# PTGES, Prostaglandin E synthase in Sus scrofa [Q2TJZ7]

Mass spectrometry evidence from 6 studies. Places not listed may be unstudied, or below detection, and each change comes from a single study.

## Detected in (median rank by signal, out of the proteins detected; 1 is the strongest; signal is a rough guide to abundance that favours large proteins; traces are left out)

  pancreatic ductal organoids [no. 860 of 8300 (1 study)]
  IPEC-J2 cells (Sus scrofa with Salmonella enterica) [no. 660 of 2100 (1 study)]
  lung [no. 1300 of 6100 (1 study)]
  IPEC-J2 cells [no. 830 of 2000 (1 study)]
  granulosa cells [no. 1200 of 3700 (2 studies, 800 to 1600)]
  anterior pituitary cells [no. 4100 of 6400 (1 study)]